# Probable quinone oxidoreductase (VIT_09s0002g08480) in Vitis vinifera

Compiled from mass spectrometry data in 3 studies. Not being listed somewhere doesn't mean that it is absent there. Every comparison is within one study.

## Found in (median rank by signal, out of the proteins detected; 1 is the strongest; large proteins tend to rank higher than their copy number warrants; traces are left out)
leaf petiole (Vitis vinifera with Grapevine red blotch virus) — rank 450 of 4000 (1 study)
berry skin — rank 260 of 1000 (1 study)
leaf petiole — rank 590 of 3900 (1 study)
berry skin (Vitis vinifera with Vitis berlandieri with Vitis riparia) — rank 330 of 1000 (1 study)
leaf (Vitis vinifera with Grapevine red blotch virus) — rank 850 of 3000 (1 study)
leaf — rank 870 of 2900 (1 study)
young leaf (Vitis vinifera with Grapevine red blotch virus) — rank 1100 of 2400 (1 study)
young leaf — rank 1200 of 2400 (1 study)

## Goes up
veraison vs pre-veraison, in berry mesocarp of Niagara Rosada grapevine: 3.2x (n=3)
post-veraison vs pre-veraison, in berry mesocarp of Niagara Rosada grapevine: 5.3x (n=3)
post-veraison vs veraison, in berry mesocarp of Niagara Rosada grapevine: 1.7x (n=3)